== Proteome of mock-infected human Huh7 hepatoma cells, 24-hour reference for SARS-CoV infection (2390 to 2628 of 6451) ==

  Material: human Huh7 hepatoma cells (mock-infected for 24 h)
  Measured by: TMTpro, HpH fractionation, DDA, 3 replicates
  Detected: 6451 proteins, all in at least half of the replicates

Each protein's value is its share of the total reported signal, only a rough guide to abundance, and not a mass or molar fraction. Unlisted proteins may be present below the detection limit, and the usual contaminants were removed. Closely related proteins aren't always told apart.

  Mannose-1-phosphate guanylyltransferase catalytic subunit beta (GMPPB)	83 ppm
  Golgi-resident adenosine 3',5'-bisphosphate 3'-phosphatase (BPNT2)	83 ppm
  WD repeat-containing protein 46 (WDR46)	83 ppm
  Inverted formin-2 (INF2)	83 ppm
  Something about silencing protein 10 (UTP3)	83 ppm
  Exosome complex component RRP43 (EXOSC8)	83 ppm
  Superkiller complex protein 2 (SKIC2)	83 ppm
  Carbonic anhydrase 4 (CA4)	83 ppm
  AP-3 complex subunit sigma-1 (AP3S1)	83 ppm
  Na(+)/H(+) exchange regulatory cofactor NHE-RF2 (NHERF2)	83 ppm
  NADH dehydrogenase [ubiquinone] 1 alpha subcomplex subunit 7 (NDUFA7)	83 ppm
  Prefoldin subunit 6 (PFDN6)	83 ppm
  U3 small nucleolar RNA-associated protein NOL7 (NOL7)	83 ppm
  Probable ATP-dependent RNA helicase DDX20 (DDX20)	83 ppm
  Bifunctional methylenetetrahydrofolate dehydrogenase/cyclohydrolase, mitochondrial (MTHFD2)	83 ppm
  Sodium bicarbonate cotransporter 3 (SLC4A7)	83 ppm
  Syntaxin-7 (STX7)	83 ppm
  Prefoldin subunit 4 (PFDN4)	83 ppm
  SHC-transforming protein 1 (SHC1)	82 ppm
  Nuclear valosin-containing protein-like (NVL)	82 ppm
  DNA-directed RNA polymerases I and III subunit RPAC1 (POLR1C)	82 ppm
  Signal transducer and activator of transcription 3 (STAT3)	82 ppm
  COP9 signalosome complex subunit 3 (COPS3)	82 ppm
  Protein OS-9 (OS9)	82 ppm
  Sorting nexin-12 (SNX12)	82 ppm
  Protein O-glucosyltransferase 1 (POGLUT1)	82 ppm
  Profilin-2 (PFN2)	82 ppm
  BRO1 domain-containing protein BROX (BROX)	82 ppm
  Pre-mRNA-splicing factor SPF27 (BCAS2)	82 ppm
  Notchless protein homolog 1 (NLE1)	82 ppm
  Glutathione peroxidase 7 (GPX7)	82 ppm
  Serum response factor-binding protein 1 (SRFBP1)	82 ppm
  Dystrophin (DMD)	82 ppm
  Conserved oligomeric Golgi complex subunit 6 (COG6)	82 ppm
  Branched-chain-amino-acid aminotransferase, cytosolic (BCAT1)	82 ppm
  Nucleolar MIF4G domain-containing protein 1 (NOM1)	82 ppm
  Protein numb homolog (NUMB)	82 ppm
  M-phase phosphoprotein 8 (MPHOSPH8)	82 ppm
  3-beta-hydroxysteroid-Delta(8),Delta(7)-isomerase (EBP)	82 ppm
  Copine-3 (CPNE3)	82 ppm
  Vinexin (SORBS3)	82 ppm
  ADP-ribosylation factor 6 (ARF6)	81 ppm
  Bridge-like lipid transfer protein family member 3B (BLTP3B)	81 ppm
  Pyridoxal phosphate homeostasis protein (PLPBP)	81 ppm
  ADP-ribosyl cyclase/cyclic ADP-ribose hydrolase 1 (CD38)	81 ppm
  Ribosomal RNA-processing protein 8 (RRP8)	81 ppm
  Splicing factor 3B subunit 6 (SF3B6)	81 ppm
  Actin nucleation-promoting factor WASL (WASL)	81 ppm
  CYFIP-related Rac1 interactor B (CYRIB)	81 ppm
  Histone acetyltransferase type B catalytic subunit (HAT1)	81 ppm
  Rab GTPase-activating protein 1 (RABGAP1)	81 ppm
  ATP-dependent RNA helicase DHX8 (DHX8)	81 ppm
  Alpha-N-acetylglucosaminidase (NAGLU)	81 ppm
  GRIP and coiled-coil domain-containing protein 2 (GCC2)	81 ppm
  Calpain-7 (CAPN7)	81 ppm
  DNA-directed RNA polymerase I subunit RPA2 (POLR1B)	81 ppm
  Protein phosphatase inhibitor 2 (PPP1R2)	81 ppm
  Surfeit locus protein 6 (SURF6)	81 ppm
  UBX domain-containing protein 1 (UBXN1)	81 ppm
  G patch domain-containing protein 4 (GPATCH4)	80 ppm
  Uncharacterized protein KIAA1143 (KIAA1143)	80 ppm
  Protein O-glucosyltransferase 3 (POGLUT3)	80 ppm
  Pogo transposable element with ZNF domain (POGZ)	80 ppm
  Nucleoporin Nup43 (NUP43)	80 ppm
  Programmed cell death protein 6 (PDCD6)	80 ppm
  FAS-associated factor 1 (FAF1)	80 ppm
  NF-kappa-B-repressing factor (NKRF)	80 ppm
  Peptidyl-prolyl cis-trans isomerase FKBP8 (FKBP8)	80 ppm
  Cytochrome c oxidase assembly factor 3 homolog, mitochondrial (COA3)	80 ppm
  Platelet endothelial cell adhesion molecule (PECAM1)	80 ppm
  Cyclin-dependent kinase 5 (CDK5)	80 ppm
  DNA-directed RNA polymerases I, II, and III subunit RPABC3 (POLR2H)	80 ppm
  DDB1- and CUL4-associated factor 1 (DCAF1)	80 ppm
  Phosphatidylinositol 5-phosphate 4-kinase type-2 gamma (PIP4K2C)	79 ppm
  Activating signal cointegrator 1 (TRIP4)	79 ppm
  PDZ and LIM domain protein 7 (PDLIM7)	79 ppm
  Methionine aminopeptidase 1 (METAP1)	79 ppm
  NADH dehydrogenase [ubiquinone] 1 beta subcomplex subunit 4 (NDUFB4)	79 ppm
  Histone-lysine N-methyltransferase 2D (KMT2D)	79 ppm
  Palmitoyl-protein thioesterase 1 (PPT1)	79 ppm
  THUMP domain-containing protein 1 (THUMPD1)	79 ppm
  Mitochondrial carrier homolog 1 (MTCH1)	79 ppm
  Cytochrome c oxidase assembly factor 7 (COA7)	79 ppm
  KRR1 small subunit processome component homolog (KRR1)	79 ppm
  Alpha-galactosidase A (GLA)	79 ppm
  ELKS/Rab6-interacting/CAST family member 1 (ERC1)	79 ppm
  Thymocyte nuclear protein 1 (THYN1)	79 ppm
  Calcium uniporter protein, mitochondrial (MCU)	79 ppm
  Telomere length regulation protein TEL2 homolog (TELO2)	79 ppm
  General transcription factor 3C polypeptide 3 (GTF3C3)	79 ppm
  DNA (cytosine-5)-methyltransferase 3A (DNMT3A)	78 ppm
  Unconventional myosin-IXb (MYO9B)	78 ppm
  U3 small nucleolar RNA-associated protein 18 homolog (UTP18)	78 ppm
  Membrane cofactor protein (CD46)	78 ppm
  N-acylneuraminate cytidylyltransferase (CMAS)	78 ppm
  Zinc finger CCCH domain-containing protein 13 (ZC3H13)	78 ppm
  Tubulin alpha-4A chain (TUBA4A)	78 ppm
  U3 small nucleolar RNA-associated protein 6 homolog (UTP6)	78 ppm
  WASH complex subunit 5 (WASHC5)	78 ppm
  Large ribosomal subunit protein bL12m (MRPL12)	78 ppm
  Negative elongation factor E (NELFE)	78 ppm
  Lysosomal acid phosphatase (ACP2)	78 ppm
  Large ribosomal subunit protein mL55 (MRPL55)	78 ppm
  Small ribosomal subunit protein eS26 (RPS26)	78 ppm
  Aromatic-L-amino-acid decarboxylase (DDC)	78 ppm
  Alanyl-tRNA editing protein Aarsd1 (AARSD1)	78 ppm
  N(6)-adenosine-methyltransferase non-catalytic subunit METTL14 (METTL14)	78 ppm
  Glucoside xylosyltransferase 1 (GXYLT1)	78 ppm
  Arginase-2, mitochondrial (ARG2)	78 ppm
  Metal transporter CNNM3 (CNNM3)	77 ppm
  Chromobox protein homolog 1 (CBX1)	77 ppm
  H/ACA ribonucleoprotein complex subunit 2 (NHP2)	77 ppm
  Major facilitator superfamily domain-containing protein 10 (MFSD10)	77 ppm
  Heterogeneous nuclear ribonucleoprotein H2 (HNRNPH2)	77 ppm
  Syntaxin-binding protein 2 (STXBP2)	77 ppm
  Anaphase-promoting complex subunit 1 (ANAPC1)	77 ppm
  FERM, ARHGEF and pleckstrin domain-containing protein 1 (FARP1)	77 ppm
  Small ribosomal subunit protein bS16m (MRPS16)	77 ppm
  MICOS complex subunit MIC13 (MICOS13)	77 ppm
  Mini-chromosome maintenance complex-binding protein (MCMBP)	77 ppm
  3-keto-steroid reductase/17-beta-hydroxysteroid dehydrogenase 7 (HSD17B7)	77 ppm
  Cystatin-B (CSTB)	77 ppm
  SWI/SNF-related matrix-associated actin-dependent regulator of chromatin subfamily A containing DEAD/H box 1 (SMARCAD1)	77 ppm
  Ras-related protein Rab-6A (RAB6A)	77 ppm
  ADP-ribosylhydrolase ARH3 (ADPRS)	77 ppm
  Protein CIP2A (CIP2A)	77 ppm
  Protein S100-P (S100P)	77 ppm
  Cullin-5 (CUL5)	77 ppm
  RNA demethylase ALKBH5 (ALKBH5)	77 ppm
  ATP-binding cassette sub-family B member 6 (ABCB6)	77 ppm
  Serine/threonine-protein kinase PRP4 homolog (PRP4K)	77 ppm
  Complex I assembly factor TIMMDC1, mitochondrial (TIMMDC1)	77 ppm
  Opioid growth factor receptor (OGFR)	77 ppm
  E3 ubiquitin-protein ligase TRIM33 (TRIM33)	76 ppm
  Ribosome-releasing factor 2, mitochondrial (GFM2)	76 ppm
  Transmembrane protein 87A (TMEM87A)	76 ppm
  Importin subunit alpha-4 (KPNA3)	76 ppm
  BSD domain-containing protein 1 (BSDC1)	76 ppm
  Translation initiation factor eIF2B subunit delta (EIF2B4)	76 ppm
  RNA-binding protein Musashi homolog 2 (MSI2)	76 ppm
  Eukaryotic translation initiation factor 6 (EIF6)	76 ppm
  Glycine cleavage system H protein, mitochondrial (GCSH)	76 ppm
  Late secretory pathway protein AVL9 homolog (AVL9)	76 ppm
  Roundabout homolog 1 (ROBO1)	76 ppm
  Remodeling and spacing factor 1 (RSF1)	76 ppm
  DnaJ homolog subfamily C member 5 (DNAJC5)	76 ppm
  FUN14 domain-containing protein 2 (FUNDC2)	76 ppm
  Band 4.1-like protein 5 (EPB41L5)	76 ppm
  Integrin-linked kinase-associated serine/threonine phosphatase 2C (ILKAP)	76 ppm
  Ribosome biogenesis protein NSA2 homolog (NSA2)	76 ppm
  Leucine-rich repeat flightless-interacting protein 2 (LRRFIP2)	76 ppm
  YTH domain-containing family protein 3 (YTHDF3)	76 ppm
  Guanine nucleotide-binding protein-like 1 (GNL1)	76 ppm
  Protein KRI1 homolog (KRI1)	76 ppm
  Replication protein A 32 kDa subunit (RPA2)	76 ppm
  Transmembrane emp24 domain-containing protein 5 (TMED5)	76 ppm
  Epithelial cell adhesion molecule (EPCAM)	76 ppm
  Diablo IAP-binding mitochondrial protein (DIABLO)	76 ppm
  Alpha-ketoglutarate-dependent dioxygenase FTO (FTO)	75 ppm
  Protein lin-7 homolog A (LIN7A)	75 ppm
  Syntaxin-binding protein 3 (STXBP3)	75 ppm
  Nucleolar and spindle-associated protein 1 (NUSAP1)	75 ppm
  Endoplasmic reticulum membrane protein complex subunit 7 (EMC7)	75 ppm
  Nuclear factor NF-kappa-B p100 subunit (NFKB2)	75 ppm
  E3 ubiquitin-protein ligase CHIP (STUB1)	75 ppm
  Calcium load-activated calcium channel (TMCO1)	75 ppm
  Oxaloacetate tautomerase FAHD1, mitochondrial (FAHD1)	75 ppm
  Nucleolar pre-ribosomal-associated protein 1 (URB1)	75 ppm
  Prolyl 3-hydroxylase OGFOD1 (OGFOD1)	75 ppm
  COP9 signalosome complex subunit 1 (GPS1)	75 ppm
  Replication termination factor 2 (RTF2)	75 ppm
  Pre-mRNA-processing factor 17 (CDC40)	75 ppm
  Rho GTPase-activating protein 35 (ARHGAP35)	75 ppm
  Ethylmalonyl-CoA decarboxylase (ECHDC1)	75 ppm
  Propionyl-CoA carboxylase beta chain, mitochondrial (PCCB)	74 ppm
  UBX domain-containing protein 7 (UBXN7)	74 ppm
  Vacuolar protein-sorting-associated protein 25 (VPS25)	74 ppm
  NADH dehydrogenase [ubiquinone] 1 alpha subcomplex subunit 8 (NDUFA8)	74 ppm
  Phosphoribosyl pyrophosphate synthase-associated protein 1 (PRPSAP1)	74 ppm
  ADP-dependent glucokinase (ADPGK)	74 ppm
  Adenylyl cyclase-associated protein 2 (CAP2)	74 ppm
  NADH dehydrogenase [ubiquinone] 1 subunit C2 (NDUFC2)	74 ppm
  DnaJ homolog subfamily B member 6 (DNAJB6)	74 ppm
  Enoyl-CoA hydratase domain-containing protein 3, mitochondrial (ECHDC3)	74 ppm
  Neudesin (NENF)	74 ppm
  Anoctamin-10 (ANO10)	74 ppm
  Cofilin-2 (CFL2)	74 ppm
  Protein TASOR (TASOR)	74 ppm
  Large ribosomal subunit protein mL66 (MRPS18A)	74 ppm
  Solute carrier family 67 member A1 (SLC67A1)	74 ppm
  Coiled-coil domain-containing protein 12 (CCDC12)	74 ppm
  Matrix metalloproteinase-14 (MMP14)	74 ppm
  Protein HEXIM1 (HEXIM1)	74 ppm
  Cohesin subunit SA-1 (STAG1)	74 ppm
  15-hydroxyprostaglandin dehydrogenase [NAD(+)] (HPGD)	74 ppm
  Small glutamine-rich tetratricopeptide repeat-containing protein alpha (SGTA)	73 ppm
  Neuroguidin (NGDN)	73 ppm
  Basement membrane-specific heparan sulfate proteoglycan core protein (HSPG2)	73 ppm
  Inositol hexakisphosphate and diphosphoinositol-pentakisphosphate kinase 2 (PPIP5K2)	73 ppm
  Protein cholesin (CHLSN)	73 ppm
  Helicase SRCAP (SRCAP)	73 ppm
  NudC domain-containing protein 3 (NUDCD3)	73 ppm
  1-phosphatidylinositol 4,5-bisphosphate phosphodiesterase beta-3 (PLCB3)	73 ppm
  ATPase family gene 2 protein homolog A (AFG2A)	73 ppm
  1-phosphatidylinositol 4,5-bisphosphate phosphodiesterase beta-1 (PLCB1)	73 ppm
  DCN1-like protein 1 (DCUN1D1)	73 ppm
  Protein S100-A10 (S100A10)	73 ppm
  SH3 domain-binding protein 1 (SH3BP1)	73 ppm
  Cap-specific mRNA (nucleoside-2'-O-)-methyltransferase 1 (CMTR1)	73 ppm
  Chromatin assembly factor 1 subunit A (CHAF1A)	73 ppm
  Serum paraoxonase/lactonase 3 (PON3)	73 ppm
  M-phase phosphoprotein 6 (MPHOSPH6)	73 ppm
  Pre-mRNA-splicing regulator WTAP (WTAP)	73 ppm
  Ras-related protein Rab-5B (RAB5B)	73 ppm
  Rab11 family-interacting protein 1 (RAB11FIP1)	72 ppm
  Golgi SNAP receptor complex member 1 (GOSR1)	72 ppm
  Flavin reductase (NADPH) (BLVRB)	72 ppm
  Mitochondrial amidoxime-reducing component 1 (MTARC1)	72 ppm
  Zinc finger MYM-type protein 4 (ZMYM4)	72 ppm
  G-protein coupled receptor family C group 5 member C (GPRC5C)	72 ppm
  Protein AATF (AATF)	72 ppm
  Atlastin-2 (ATL2)	72 ppm
  Large ribosomal subunit protein bL28m (MRPL28)	72 ppm
  Protein LSM14 homolog A (LSM14A)	72 ppm
  Vacuolar protein sorting-associated protein 16 homolog (VPS16)	72 ppm
  Serine/threonine-protein phosphatase 2A 55 kDa regulatory subunit B alpha isoform (PPP2R2A)	72 ppm
  Mothers against decapentaplegic homolog 4 (SMAD4)	72 ppm
  DNA topoisomerase 3-alpha (TOP3A)	72 ppm
  Cell cycle control protein 50A (TMEM30A)	72 ppm
  Syntaxin-3 (STX3)	72 ppm
  Destrin (DSTN)	72 ppm
  Retinoblastoma-binding protein 5 (RBBP5)	72 ppm
  DNA replication complex GINS protein SLD5 (GINS4)	72 ppm
  Ribosomal RNA-processing protein 7 homolog A (RRP7A)	71 ppm
  CXXC motif containing zinc binding protein (CZIB)	71 ppm
  tRNA (adenine(58)-N(1))-methyltransferase non-catalytic subunit TRM6 (TRMT6)	71 ppm
  Egl nine homolog 1 (EGLN1)	71 ppm
  Lysophospholipase-like protein 1 (LYPLAL1)	71 ppm
  Inactive C-alpha-formylglycine-generating enzyme 2 (SUMF2)	71 ppm